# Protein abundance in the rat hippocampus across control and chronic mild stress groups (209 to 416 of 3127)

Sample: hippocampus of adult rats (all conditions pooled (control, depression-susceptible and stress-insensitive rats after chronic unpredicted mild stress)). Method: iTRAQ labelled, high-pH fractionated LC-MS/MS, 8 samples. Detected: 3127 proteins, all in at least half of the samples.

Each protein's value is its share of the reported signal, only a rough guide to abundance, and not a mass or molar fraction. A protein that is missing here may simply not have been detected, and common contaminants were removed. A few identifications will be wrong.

symbol,protein name,abundance (ppm)
Nckap1,Nck-associated protein 1,980
Eef1g,Elongation factor 1-gamma,980
Epb41l2,Erythrocyte membrane protein band 4.1-like 2,980
Wdr1,WD repeat-containing protein 1,980
Tufm,"Elongation factor Tu, mitochondrial",970
Rtn4,Reticulon-4,970
Tubb4a,,960
Baiap2,BAR/IMD domain-containing adapter protein 2,960
Acat1,"Acetyl-CoA acetyltransferase, mitochondrial",960
Ywhah,14-3-3 protein eta,960
Vps35,Vacuolar protein sorting-associated protein 35,950
Ehd3,EH domain-containing protein 3,950
Lap3,Cytosol aminopeptidase,950
Rab2a,Ras-related protein Rab-2A,950
Pgm1,Phosphoglucomutase-1,940
Add2,Beta-adducin,940
Ppp3r1,Calcineurin subunit B type 1,930
Tuba4a,Tubulin alpha-4A chain,930
Nnt,"NAD(P) transhydrogenase, mitochondrial",930
LOC100911959,Ubiquitin carboxyl-terminal hydrolase,920
Uqcrfs1,"Cytochrome b-c1 complex subunit Rieske, mitochondrial",920
Cct4,T-complex protein 1 subunit delta,920
Ndrg2,Protein NDRG2,910
Gstp1,Glutathione S-transferase P,910
Wdr7,WD repeat-containing protein 7,900
Hbb,Hemoglobin subunit beta-1,890
Napg,Gamma-soluble NSF attachment protein,890
Gdi2,Rab GDP dissociation inhibitor beta,890
Ogdh,2-oxoglutarate dehydrogenase complex component E1,890
Ppid,Peptidyl-prolyl cis-trans isomerase D,890
Arf1/Arf3,ADP-ribosylation factor 1,880
Prdx1,Peroxiredoxin-1,880
Cyfip2,Cytoplasmic FMR1-interacting protein,870
Napb,Beta-soluble NSF attachment protein,870
Prkar2a,cAMP-dependent protein kinase type II-alpha regulatory subunit,870
Atp5po,"ATP synthase peripheral stalk subunit OSCP, mitochondrial",870
Ywhaq,14-3-3 protein theta,870
Vamp2,Vesicle-associated membrane protein 2,870
Hnrnpu,Heterogeneous nuclear ribonucleoprotein U,860
LOC100910765,,860
Sh3glb2,Endophilin-B2,860
Dbn1,Drebrin,860
Letm1,Mitochondrial proton/calcium exchanger protein,860
Fscn1,Fascin,850
Cox4i1,"Cytochrome c oxidase subunit 4 isoform 1, mitochondrial",840
Oxct1,"Succinyl-CoA:3-ketoacid coenzyme A transferase 1, mitochondrial",840
Atp2b4,Plasma membrane calcium-transporting ATPase 4,840
Eef1a2,Elongation factor 1-alpha 2,840
Pfn1,Profilin-1,840
Gstm1,Glutathione S-transferase Mu 1,830
Myo1d,Unconventional myosin-Id,830
Vcl,Vinculin,830
Atp6v1e1,V-type proton ATPase subunit E 1,830
Tf,Serotransferrin,830
Dpysl5,Dihydropyrimidinase-related protein 5,820
Tln2,Talin 2,820
Pcmt1,Protein-L-isoaspartate(D-aspartate) O-methyltransferase,820
Mapt,Microtubule-associated protein tau,820
Myh9,Myosin-9,820
Hspe1,"10 kDa heat shock protein, mitochondrial",810
Syngap1,Ras/Rap GTPase-activating protein SynGAP,800
Lrp1,Prolow-density lipoprotein receptor-related protein 1,800
Srcin1,SRC kinase signaling inhibitor 1,800
Add1,Alpha-adducin,790
Atp6v0d1,V-type proton ATPase subunit,790
Snca,Alpha-synuclein,790
Pclo,Protein piccolo,790
Cox5a,"Cytochrome c oxidase subunit 5A, mitochondrial",790
Stx1a,Syntaxin-1A,790
Ncl,Nucleolin,790
Aldh2,"Aldehyde dehydrogenase, mitochondrial",790
Hnrnpa2b1,Heterogeneous nuclear ribonucleoproteins A2/B1,790
Fh,"Fumarate hydratase, mitochondrial",780
Kpnb1,Importin subunit beta-1,780
Actn1,Alpha-actinin-1,780
Cops4,COP9 signalosome complex subunit 4,770
Ywhag,14-3-3 protein gamma,770
Ptprz1,Receptor-type tyrosine-protein phosphatase zeta,770
Psat1,Phosphoserine aminotransferase,770
Ca2,Carbonic anhydrase 2,770
Hist1h2bf,Histone H2B type 1,770
Calr,Calreticulin,770
Pak1,Serine/threonine-protein kinase PAK 1,760
Uqcrc1,"Cytochrome b-c1 complex subunit 1, mitochondrial",760
Dctn2,Dynactin subunit 2,760
Sbf1,SET binding factor 1,760
Idh1,Isocitrate dehydrogenase [NADP] cytoplasmic,760
Ppp1r7,Protein phosphatase 1 regulatory subunit 7,750
Cntnap1,Contactin-associated protein 1,750
Cacna2d1,Voltage-dependent calcium channel subunit alpha-2/delta-1,750
Slc4a4,Electrogenic sodium bicarbonate cotransporter 1,750
Dpysl3,Dihydropyrimidinase-related protein 3,750
Idh3g,"Isocitrate dehydrogenase [NAD] subunit gamma 1, mitochondrial",750
Anxa5,Annexin A5,750
Eif4a2,Eukaryotic initiation factor 4A-II,750
Pfkl,"ATP-dependent 6-phosphofructokinase, liver type",750
Rab7a,Ras-related protein Rab-7a,740
Rufy3,Protein RUFY3,740
Lmna,Prelamin-A/C,740
Acsl6,Long-chain-fatty-acid--CoA ligase 6,740
Phb1,Prohibitin 1,740
Dpp6,A-type potassium channel modulatory protein DPP6,740
Rab1A,Ras-related protein Rab-1A,730
Pafah1b1,Platelet-activating factor acetylhydrolase IB subunit alpha,730
Abr,Active breakpoint cluster region-related protein,720
Sdhb,"Succinate dehydrogenase [ubiquinone] iron-sulfur subunit, mitochondrial",720
Pura,Transcriptional activator protein Pur-alpha,720
Atp5f1c,"ATP synthase F(1) complex subunit gamma, mitochondrial",720
Slc25a11,Mitochondrial 2-oxoglutarate/malate carrier protein,720
Apoe,Apolipoprotein E,720
Dld,"Dihydrolipoyl dehydrogenase, mitochondrial",720
Dlg2,Disks large homolog 2,720
Atp5pb,"ATP synthase peripheral stalk subunit b, mitochondrial",720
Cpne6,Copine-6,710
A1i3,Alpha-1-inhibitor 3,710
Cct6a,T-complex protein 1 subunit zeta,710
Cct7,T-complex protein 1 subunit eta,710
Prdx6,Peroxiredoxin-6,710
Gnai2,Guanine nucleotide-binding protein G(i) subunit alpha-2,710
Anxa11,Annexin,700
Impact,Protein IMPACT,700
Septin5,Septin-5,700
Rock2,Rho-associated protein kinase 2,690
Sirt2,NAD-dependent protein deacetylase sirtuin-2,690
Ppp5c,Serine/threonine-protein phosphatase 5,690
Ndufs2,"NADH dehydrogenase [ubiquinone] iron-sulfur protein 2, mitochondrial",690
Calb2,Calretinin,690
Actr3,Actin-related protein 3,680
Phgdh,D-3-phosphoglycerate dehydrogenase,680
Ahcy,Adenosylhomocysteinase,680
Ap3d1,AP-3 complex subunit delta-1,680
P4hb,Protein disulfide-isomerase,680
Gad2,Glutamate decarboxylase 2,680
Prdx2,Peroxiredoxin-2,680
Sod1,Superoxide dismutase [Cu-Zn],680
Slc25a5,ADP/ATP translocase 2,680
Ndufa4,,670
Bcat1,"Branched-chain-amino-acid aminotransferase, cytosolic",670
Map4,Microtubule-associated protein 4,670
Cyrib,Fam49b protein,670
Clta,Clathrin light chain A,670
Gnaz,Guanine nucleotide-binding protein G(z) subunit alpha,670
Nrcam,Neuronal cell adhesion molecule,670
Scp2,Sterol carrier protein 2,670
Hnrnpd,Heterogeneous nuclear ribonucleoprotein D0,670
Atic,Bifunctional purine biosynthesis protein ATIC,660
Mag,Myelin-associated glycoprotein,660
Ctsd,Cathepsin D,660
Pitpna,Phosphatidylinositol transfer protein alpha isoform,660
Psd3,,660
Eef1a1,Elongation factor 1-alpha 1,660
Lamb2,Laminin subunit beta-2,660
Capzb,F-actin-capping protein subunit beta,660
Hpca,Neuron-specific calcium-binding protein hippocalcin,660
Pdcd6ip,Programmed cell death 6-interacting protein,650
Acsbg1,Long-chain-fatty-acid--CoA ligase ACSBG1,650
Nudc,Nuclear migration protein nudC,650
Hyou1,Hypoxia up-regulated protein 1,650
Wasf1,Actin-binding protein WASF1,650
Septin3,Neuronal-specific septin-3,650
Psmc5,26S proteasome regulatory subunit 8,640
Syp,Synaptophysin,640
Crym,Ketimine reductase mu-crystallin,640
Icam5,Intercellular adhesion molecule 5,640
Pdxk,Pyridoxal kinase,630
Map2k1,Dual specificity mitogen-activated protein kinase kinase 1,630
Scrn1,Secernin-1,630
Plxna4,Plexin-A4,630
Acaa2,"3-ketoacyl-CoA thiolase, mitochondrial",630
Pde2a,"cGMP-dependent 3',5'-cyclic phosphodiesterase",630
Acot7,Cytosolic acyl coenzyme A thioester hydrolase,630
Camkv,CaM kinase-like vesicle-associated protein,620
Slc3a2,Amino acid transporter heavy chain SLC3A2,620
Cyc1,Cytochrome c-1,620
Ube2n,Ubiquitin-conjugating enzyme E2 N,620
Scn2a,Sodium channel protein type 2 subunit alpha,620
Cap2,Adenylyl cyclase-associated protein 2,610
Cltb,Clathrin light chain B,610
Atp6v1h,V-type proton ATPase subunit H,610
Napa,Alpha-soluble NSF attachment protein,610
Rab3c,Ras-related protein Rab-3C,610
Rac1,Ras-related C3 botulinum toxin substrate 1,610
Palm,Paralemmin-1,610
Aldh1l1,Cytosolic 10-formyltetrahydrofolate dehydrogenase,610
Ddt,D-dopachrome decarboxylase,610
Ezr,Ezrin,600
Nptn,Neuroplastin,600
Ppa1,inorganic diphosphatase,600
Cox6b1,Cytochrome c oxidase subunit 6B1,600
Ak1,Adenylate kinase isoenzyme 1,600
Gja1,Gap junction alpha-1 protein,600
Lta4h,Leukotriene A-4 hydrolase,600
Rab6b,Ras-related protein Rab-6B,600
Prkcg,Protein kinase C gamma type,590
Psmd1,26S proteasome non-ATPase regulatory subunit 1,590
Usp9x,Ubiquitin carboxyl-terminal hydrolase,590
Tpm3,Tropomyosin alpha-3 chain,590
Clasp2,CLIP-associating protein 2,590
Cisd1,CDGSH iron-sulfur domain-containing protein 1,580
Sv2a,Synaptic vesicle glycoprotein 2A,580
Npm1,Nucleophosmin,580
Rpl7,Large ribosomal subunit protein uL30,580
Atp6v1d,V-type proton ATPase subunit D,580
Acot9,Acyl-CoA thioesterase 9,580
Taldo1,Transaldolase,570
Myo18a,Unconventional myosin-XVIIIa,570
Gnaq,Guanine nucleotide-binding protein G(q) subunit alpha,570
Maob,Amine oxidase [flavin-containing] B,570